Protein abundance in DMSO-treated human NCI-H1650 lung adenocarcinoma cells (1 to 304 of 3345)

NCI-H1650 is a human lung adenocarcinoma cell line. These cells were SILAC-labelled and given DMSO vehicle alone for 24 hours, as the untreated reference in a study of LCS3. LCS3 is a small molecule that selectively slows the growth of some lung adenocarcinoma lines, raises reactive oxygen species and inhibits the disulfide reductases glutathione reductase (GSR) and thioredoxin reductase 1 (TXNRD1).

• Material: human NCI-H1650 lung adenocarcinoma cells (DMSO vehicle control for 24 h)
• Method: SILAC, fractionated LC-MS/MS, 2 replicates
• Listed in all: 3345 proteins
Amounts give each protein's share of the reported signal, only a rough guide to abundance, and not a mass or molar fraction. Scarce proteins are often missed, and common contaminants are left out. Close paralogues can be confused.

ACTB (Actin, cytoplasmic 1): 5.2%; GAPDH (Glyceraldehyde-3-phosphate dehydrogenase): 1.7%; VIM (Vimentin): 1.7%; TUBB4B (Tubulin beta-4B chain): 1.5%; MYH9 (Myosin-9): 1.5%; PPIA (Peptidyl-prolyl cis-trans isomerase A): 1.4%; TUBA1B (Tubulin alpha-1B chain): 1.3%; HSPA8 (Heat shock cognate 71 kDa protein): 1.3%; EEF1A1 (Elongation factor 1-alpha 1): 1.3%.
HSP90AB1 (Heat shock protein HSP 90-beta): 1.3%; H4C1 (Histone H4): 1.3%; PLEC (Plectin): 1.2%; PKM (Pyruvate kinase PKM): 1.1%; ENO1 (Alpha-enolase): 1%; ANXA2 (Annexin A2): 1%; HSPA5 (Endoplasmic reticulum chaperone BiP): 0.82%; FLNA (Filamin-A): 0.81%; EEF2 (Elongation factor 2): 0.76%.
ACTN4 (Alpha-actinin-4): 0.7%; H2BC18/H2BC5/H2BC12/… (Histone H2B type 2-F): 0.69%; H2AC11/H2AJ (Histone H2A type 1): 0.67%; TPM4 (Tropomyosin alpha-4 chain): 0.66%; YWHAZ (14-3-3 protein zeta/delta): 0.62%; KRT8 (Keratin, type II cytoskeletal 8): 0.58%; LMNA (Prelamin-A/C): 0.58%; AHNAK (Neuroblast differentiation-associated protein AHNAK): 0.58%; HSPD1 (60 kDa heat shock protein, mitochondrial): 0.56%.
FLNB (Filamin-B): 0.52%; HNRNPA2B1 (Heterogeneous nuclear ribonucleoproteins A2/B1): 0.49%; EIF4A1 (Eukaryotic initiation factor 4A-I): 0.49%; NME2 (Nucleoside diphosphate kinase B): 0.48%; NPM1 (Nucleophosmin): 0.47%; LGALS1 (Galectin-1): 0.47%; CFL1 (Cofilin-1): 0.46%; ALDOA (Fructose-bisphosphate aldolase A): 0.44%; KRT18 (Keratin, type I cytoskeletal 18): 0.42%.
TAGLN2 (Transgelin-2): 0.41%; TPM1 (Tropomyosin alpha-1 chain): 0.38%; HSP90B1 (Endoplasmin): 0.38%; EEF1G (Elongation factor 1-gamma): 0.38%; TPI1 (Triosephosphate isomerase): 0.37%; PGK1 (Phosphoglycerate kinase 1): 0.37%; ANXA1 (Annexin A1): 0.36%; CLTC (Clathrin heavy chain 1): 0.36%; TMSB10 (Thymosin beta-10): 0.35%.
TUBB (Tubulin beta chain): 0.35%; ATP5F1B (ATP synthase F(1) complex subunit beta, mitochondrial): 0.34%; RPL4 (Large ribosomal subunit protein uL4): 0.33%; PFN1 (Profilin-1): 0.33%; RPSA (Small ribosomal subunit protein uS2): 0.33%; EIF5A (Eukaryotic translation initiation factor 5A-1): 0.32%; YWHAE (14-3-3 protein epsilon): 0.32%; VCP (Transitional endoplasmic reticulum ATPase): 0.32%; HSP90AA1 (Heat shock protein HSP 90-alpha): 0.32%.
H3C15 (Histone H3.2): 0.31%; HNRNPK (Heterogeneous nuclear ribonucleoprotein K): 0.31%; ANXA5 (Annexin A5): 0.31%; PRDX1 (Peroxiredoxin-1): 0.29%; PDIA3 (Protein disulfide-isomerase A3): 0.29%; RACK1 (Small ribosomal subunit protein RACK1): 0.29%; CCT3 (T-complex protein 1 subunit gamma): 0.29%; ACTN1 (Alpha-actinin-1): 0.28%; VCL (Vinculin): 0.28%.
H1-4 (Histone H1.4): 0.28%; HNRNPU (Heterogeneous nuclear ribonucleoprotein U): 0.28%; SERPINH1 (Serpin H1): 0.28%; P4HB (Protein disulfide-isomerase): 0.28%; HNRNPA1/HNRNPA1L2 (Heterogeneous nuclear ribonucleoprotein A1): 0.27%; PABPC1/PABPC3 (Polyadenylate-binding protein 1): 0.26%; NCL (Nucleolin): 0.26%; TPM3 (Tropomyosin alpha-3 chain): 0.26%; CCT2 (T-complex protein 1 subunit beta): 0.25%.
PCBP1 (Poly(rC)-binding protein 1): 0.24%; STIP1 (Stress-induced-phosphoprotein 1): 0.24%; RPS8 (Small ribosomal subunit protein eS8): 0.24%; HSPB1 (Heat shock protein beta-1): 0.24%; PGAM1 (Phosphoglycerate mutase 1): 0.24%; HSPA9 (Stress-70 protein, mitochondrial): 0.24%; HSPA4 (Heat shock 70 kDa protein 4): 0.23%; RAN (GTP-binding nuclear protein Ran): 0.23%; DYNC1H1 (Cytoplasmic dynein 1 heavy chain 1): 0.23%.
MYL6 (Myosin light polypeptide 6): 0.22%; MSN (Moesin): 0.22%; ATP5F1A (ATP synthase F(1) complex subunit alpha, mitochondrial): 0.22%; TLN1 (Talin-1): 0.22%; FSCN1 (Fascin): 0.21%; CCT5 (T-complex protein 1 subunit epsilon): 0.21%; TKT (Transketolase): 0.2%; NP_001734.1 (calmodulin): 0.2%; MDH2 (Malate dehydrogenase, mitochondrial): 0.2%.
TCP1 (T-complex protein 1 subunit alpha): 0.2%; CCT8 (T-complex protein 1 subunit theta): 0.2%; EEF1D (Elongation factor 1-delta): 0.2%; RPL7A (Large ribosomal subunit protein eL8): 0.19%; LDHB (L-lactate dehydrogenase B chain): 0.19%; RPS12 (Small ribosomal subunit protein eS12): 0.19%; HSPA1A (Heat shock 70 kDa protein 1A): 0.19%; RPS3A (Small ribosomal subunit protein eS1): 0.19%; LDHA (L-lactate dehydrogenase A chain): 0.19%.
GANAB (Neutral alpha-glucosidase AB): 0.19%; CCT7 (T-complex protein 1 subunit eta): 0.19%; KPNB1 (Importin subunit beta-1): 0.19%; KRT7 (Keratin, type II cytoskeletal 7): 0.19%; RPL27 (Large ribosomal subunit protein eL27): 0.18%; SPTBN1 (Spectrin beta chain, non-erythrocytic 1): 0.18%; CALR (Calreticulin): 0.18%; RPS3 (Small ribosomal subunit protein uS3): 0.17%; RPL5 (Large ribosomal subunit protein uL18): 0.17%.
PHGDH (D-3-phosphoglycerate dehydrogenase): 0.17%; DDX5 (Probable ATP-dependent RNA helicase DDX5): 0.16%; SPTAN1 (Spectrin alpha chain, non-erythrocytic 1): 0.16%; RPS9 (Small ribosomal subunit protein uS4): 0.16%; CAP1 (Adenylyl cyclase-associated protein 1): 0.16%; RPS4X (Small ribosomal subunit protein eS4, X isoform): 0.16%; YWHAG (14-3-3 protein gamma): 0.16%; AHCY (Adenosylhomocysteinase): 0.16%; YWHAQ (14-3-3 protein theta): 0.15%.
SOD1 (Superoxide dismutase [Cu-Zn]): 0.15%; RPS7 (Small ribosomal subunit protein eS7): 0.15%; CSE1L (Exportin-2): 0.15%; GARS1 (Glycine--tRNA ligase): 0.15%; RPS6 (Small ribosomal subunit protein eS6): 0.15%; CCT4 (T-complex protein 1 subunit delta): 0.15%; PA2G4 (Proliferation-associated protein 2G4): 0.15%; CCT6A (T-complex protein 1 subunit zeta): 0.15%; HNRNPH1 (Heterogeneous nuclear ribonucleoprotein H): 0.14%.
HNRNPA3 (Heterogeneous nuclear ribonucleoprotein A3): 0.14%; RPL9 (Large ribosomal subunit protein uL6): 0.14%; TXNRD1 (Thioredoxin reductase 1, cytoplasmic): 0.14%; FLNC (Filamin-C): 0.14%; SLC25A5 (ADP/ATP translocase 2): 0.14%; RPLP2 (Large ribosomal subunit protein P2): 0.14%; RPL3 (Large ribosomal subunit protein uL3): 0.14%; PLS3 (Plastin-3): 0.14%; HMGB1 (High mobility group protein B1): 0.14%.
RPLP0 (Large ribosomal subunit protein uL10): 0.13%; RPL10A (Large ribosomal subunit protein uL1): 0.13%; UBA1 (Ubiquitin-like modifier-activating enzyme 1): 0.13%; RPS20 (Small ribosomal subunit protein uS10): 0.13%; RPS14 (Small ribosomal subunit protein uS11): 0.13%; RPS11 (Small ribosomal subunit protein uS17): 0.13%; PTBP1 (Polypyrimidine tract-binding protein 1): 0.13%; PCBP2 (Poly(rC)-binding protein 2): 0.13%; NAP1L1 (Nucleosome assembly protein 1-like 1): 0.13%.
WDR1 (WD repeat-containing protein 1): 0.13%; MATR3 (Matrin-3): 0.13%; S100A10 (Protein S100-A10): 0.13%; RPS18 (Small ribosomal subunit protein uS13): 0.13%; HNRNPM (Heterogeneous nuclear ribonucleoprotein M): 0.13%; NONO (Non-POU domain-containing octamer-binding protein): 0.12%; YWHAB (14-3-3 protein beta/alpha): 0.12%; RPL30 (Large ribosomal subunit protein eL30): 0.12%; SLC3A2 (Amino acid transporter heavy chain SLC3A2): 0.12%.
HSPE1 (10 kDa heat shock protein, mitochondrial): 0.12%; XRCC5 (X-ray repair cross-complementing protein 5): 0.12%; GPI (Glucose-6-phosphate isomerase): 0.12%; RPS27A/UBC/UBB (Ubiquitin-ribosomal protein eS31 fusion protein): 0.12%; SFPQ (Splicing factor, proline- and glutamine-rich): 0.12%; RPL12 (Large ribosomal subunit protein uL11): 0.12%; RPL8 (Large ribosomal subunit protein uL2): 0.12%; PPIB (Peptidyl-prolyl cis-trans isomerase B): 0.12%; VDAC1 (Non-selective voltage-gated ion channel VDAC1): 0.11%.
HNRNPL (Heterogeneous nuclear ribonucleoprotein L): 0.11%; MAPRE1 (Microtubule-associated protein RP/EB family member 1): 0.11%; PDIA6 (Protein disulfide-isomerase A6): 0.11%; TPM2 (Tropomyosin beta chain): 0.11%; RPL7 (Large ribosomal subunit protein uL30): 0.11%; PPP1CA (Serine/threonine-protein phosphatase PP1-alpha catalytic subunit): 0.11%; TUBB6 (Tubulin beta-6 chain): 0.11%; S100A11 (Protein S100-A11): 0.11%; HNRNPD (Heterogeneous nuclear ribonucleoprotein D0): 0.11%.
PARK7 (Parkinson disease protein 7): 0.11%; RPL23 (Large ribosomal subunit protein uL14): 0.11%; EIF3B (Eukaryotic translation initiation factor 3 subunit B): 0.11%; EIF2S3 (Eukaryotic translation initiation factor 2 subunit 3): 0.11%; YBX1 (Y-box-binding protein 1): 0.11%; PRKDC (DNA-dependent protein kinase catalytic subunit): 0.11%; CTPS1 (CTP synthase 1): 0.1%; H3C1 (Histone H3.1): 0.1%; IMPDH2 (Inosine-5'-monophosphate dehydrogenase 2): 0.1%.
RPL13 (Large ribosomal subunit protein eL13): 0.1%; RPL10 (Large ribosomal subunit protein uL16): 0.1%; PHB1 (Prohibitin 1): 0.1%; RPL6 (Large ribosomal subunit protein eL6): 0.1%; GLS (Glutaminase kidney isoform, mitochondrial): 0.1%; RPS16 (Small ribosomal subunit protein uS9): 0.1%; RPL23A (Large ribosomal subunit protein uL23): 0.1%; TXN (Thioredoxin): 0.099%; PPP2R1A (Serine/threonine-protein phosphatase 2A 65 kDa regulatory subunit A alpha isoform): 0.099%.
RPS2 (Small ribosomal subunit protein uS5): 0.099%; HNRNPC (Heterogeneous nuclear ribonucleoproteins C1/C2): 0.099%; CKAP4 (Cytoskeleton-associated protein 4): 0.099%; TRIM28 (Transcription intermediary factor 1-beta): 0.098%; RPL22 (Large ribosomal subunit protein eL22): 0.097%; IQGAP1 (Ras GTPase-activating-like protein IQGAP1): 0.097%; TUBB8 (Tubulin beta-8 chain): 0.097%; MYOF (Myoferlin): 0.096%; CAND1 (Cullin-associated NEDD8-dissociated protein 1): 0.096%.
HINT1 (Adenosine 5'-monophosphoramidase HINT1): 0.096%; PRDX6 (Peroxiredoxin-6): 0.095%; RPS13 (Small ribosomal subunit protein uS15): 0.095%; FUBP1 (Far upstream element-binding protein 1): 0.095%; ARF1/ARF3 (ADP-ribosylation factor 1): 0.094%; PDLIM1 (PDZ and LIM domain protein 1): 0.093%; ACTR3 (Actin-related protein 3): 0.093%; ACTG1 (Actin, cytoplasmic 2): 0.093%; DDX39A (ATP-dependent RNA helicase DDX39A): 0.093%.
XRCC6 (X-ray repair cross-complementing protein 6): 0.093%; EPRS1 (Bifunctional glutamate/proline--tRNA ligase): 0.092%; G3BP1 (Ras GTPase-activating protein-binding protein 1): 0.091%; CRABP2 (Cellular retinoic acid-binding protein 2): 0.091%; LASP1 (LIM and SH3 domain protein 1): 0.089%; COPA (Coatomer subunit alpha): 0.089%; RANBP1 (Ran-specific GTPase-activating protein): 0.089%; DHX9 (ATP-dependent RNA helicase A): 0.089%; PSAT1 (Phosphoserine aminotransferase): 0.088%.
ARHGDIA (Rho GDP-dissociation inhibitor 1): 0.088%; NACA (Nascent polypeptide-associated complex subunit alpha): 0.088%; EIF3A (Eukaryotic translation initiation factor 3 subunit A): 0.087%; FKBP4 (Peptidyl-prolyl cis-trans isomerase FKBP4): 0.087%; EIF4G1 (Eukaryotic translation initiation factor 4 gamma 1): 0.087%; RPL17 (Large ribosomal subunit protein uL22): 0.087%; TGM2 (Protein-glutamine gamma-glutamyltransferase 2): 0.086%; IPO5 (Importin-5): 0.086%; AARS1 (Alanine--tRNA ligase, cytoplasmic): 0.085%.
RPS17 (Small ribosomal subunit protein eS17): 0.085%; HDLBP (Vigilin): 0.084%; SEPTIN2 (Septin-2): 0.084%; RPN1 (Dolichyl-diphosphooligosaccharide--protein glycosyltransferase subunit 1): 0.084%; RPS19 (Small ribosomal subunit protein eS19): 0.084%; CAVIN1 (Caveolae-associated protein 1): 0.084%; SYNCRIP (Heterogeneous nuclear ribonucleoprotein Q): 0.083%; RPL21 (Large ribosomal subunit protein eL21): 0.083%; FASN (Fatty acid synthase): 0.083%.
SEPTIN7 (Septin-7): 0.082%; SNRNP200 (U5 small nuclear ribonucleoprotein 200 kDa helicase): 0.082%; SQSTM1 (Sequestosome-1): 0.081%; UBE2L6 (Ubiquitin/ISG15-conjugating enzyme E2 L6): 0.081%; ACLY (ATP-citrate synthase): 0.081%; APMAP (Adipocyte plasma membrane-associated protein): 0.08%; TMSB4X (Thymosin beta-4): 0.08%; DSTN (Destrin): 0.08%; RPL35 (Large ribosomal subunit protein uL29): 0.08%.
CNN2 (Calponin-2): 0.08%; HSPH1 (Heat shock protein 105 kDa): 0.08%; TARS1 (Threonine--tRNA ligase 1, cytoplasmic): 0.08%; SHMT2 (Serine hydroxymethyltransferase, mitochondrial): 0.08%; DPYSL3 (Dihydropyrimidinase-related protein 3): 0.08%; PCNA (Proliferating cell nuclear antigen): 0.08%; CAPZB (F-actin-capping protein subunit beta): 0.079%; GDI2 (Rab GDP dissociation inhibitor beta): 0.079%; ACTR2 (Actin-related protein 2): 0.079%.
DDX3X/DDX3Y (ATP-dependent RNA helicase DDX3X): 0.078%; MIF (Macrophage migration inhibitory factor): 0.078%; RPL32 (Large ribosomal subunit protein eL32): 0.078%; RPL26/RPL26L1 (Large ribosomal subunit protein uL24): 0.078%; ATIC (Bifunctional purine biosynthesis protein ATIC): 0.077%; H1-5 (Histone H1.5): 0.076%; YARS1 (Tyrosine--tRNA ligase, cytoplasmic): 0.076%; RPS5 (Small ribosomal subunit protein uS7): 0.076%; PDIA4 (Protein disulfide-isomerase A4): 0.075%.
ST13 (Hsc70-interacting protein): 0.075%; SET (Protein SET): 0.075%; DDX21 (Nucleolar RNA helicase 2): 0.075%; ILF3/ALOX15 (Interleukin enhancer-binding factor 3): 0.075%; PAICS (Bifunctional phosphoribosylaminoimidazole carboxylase/phosphoribosylaminoimidazole succinocarboxamide synthetase): 0.074%; MDH1 (Malate dehydrogenase, cytoplasmic): 0.074%; RUVBL1 (RuvB-like 1): 0.073%; RPL27A (Large ribosomal subunit protein uL15): 0.072%; RUVBL2 (RuvB-like 2): 0.072%.
BASP1 (Brain acid soluble protein 1): 0.072%; EIF6 (Eukaryotic translation initiation factor 6): 0.072%; RPS10 (Small ribosomal subunit protein eS10): 0.072%; SEPTIN11 (Septin-11): 0.072%; SF3B3 (Splicing factor 3B subunit 3): 0.071%; ENO3 (Beta-enolase): 0.071%; S100A6 (Protein S100-A6): 0.071%; CANX (Calnexin): 0.071%; RARS1 (Arginine--tRNA ligase, cytoplasmic): 0.071%.
SND1 (Staphylococcal nuclease domain-containing protein 1): 0.071%; ANXA6 (Annexin A6): 0.07%; MYH10 (Myosin-10): 0.069%; ATP2A2 (Sarcoplasmic/endoplasmic reticulum calcium ATPase 2): 0.069%; PHB2 (Prohibitin-2): 0.068%; PRMT1 (Protein arginine N-methyltransferase 1): 0.068%; RBMX/RBMXL1 (RNA-binding motif protein, X chromosome): 0.068%; EIF2S1 (Eukaryotic translation initiation factor 2 subunit 1): 0.068%; STRAP (Serine-threonine kinase receptor-associated protein): 0.067%.
PRPF19 (Pre-mRNA-processing factor 19): 0.067%; PSMD2 (26S proteasome non-ATPase regulatory subunit 2): 0.067%; SRSF3 (Serine/arginine-rich splicing factor 3): 0.067%; RTN4 (Reticulon-4): 0.067%; PAPSS2 (Bifunctional 3'-phosphoadenosine 5'-phosphosulfate synthase 2): 0.067%; GNB1 (Guanine nucleotide-binding protein G(I)/G(S)/G(T) subunit beta-1): 0.067%; PTGES3 (Prostaglandin E synthase 3): 0.067%; FHL1 (Four and a half LIM domains protein 1): 0.067%; RPS28 (Small ribosomal subunit protein eS28): 0.066%.
TPT1 (Translationally-controlled tumor protein): 0.066%; CALU (Calumenin): 0.066%; RPL31 (Large ribosomal subunit protein eL31): 0.065%; VDAC2 (Non-selective voltage-gated ion channel VDAC2): 0.065%; CNN3 (Calponin-3): 0.065%; DDB1 (DNA damage-binding protein 1): 0.065%; RPL11 (Large ribosomal subunit protein uL5): 0.065%.

Values are each protein's share of total measured intensity, not absolute amounts. Cytoskeletal proteins are prominent at the top, including cytoplasmic actin, vimentin, tubulins, non-muscle myosin-9 and plectin. Glycolytic enzymes, translation elongation factors and heat shock chaperones are interspersed among them, with GAPDH level with vimentin just below actin. Keratins 8 and 18 sit alongside vimentin, which fits an adenocarcinoma line that keeps epithelial keratins while also expressing a mesenchymal intermediate filament.